## LOC100780845 PCI domain-containing protein, Glycine max [I1K970]

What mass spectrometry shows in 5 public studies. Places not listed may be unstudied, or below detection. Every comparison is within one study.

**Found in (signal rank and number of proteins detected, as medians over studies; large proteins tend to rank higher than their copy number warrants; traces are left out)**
* tofu: no. 340 of 1300 (1 study)
* miso (microbial community with Glycine max): no. 360 of 1200 (1 study)
* leaf: no. 650 of 1900 (3 studies, 200 to 1100)
* alternative protein food: no. 2400 of 4300 (1 study)